**Neurospora crassa nup-20 Protein transport protein sec13**

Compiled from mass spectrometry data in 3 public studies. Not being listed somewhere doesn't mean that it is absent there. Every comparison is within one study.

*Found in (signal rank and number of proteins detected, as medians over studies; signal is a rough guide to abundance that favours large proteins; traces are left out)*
conidia [no. 570 of 3600 (1 study)]
mycelium [no. 700 of 3600 (1 study)]
cultured cells [no. 780 of 3200 (2 studies, 720 to 850)]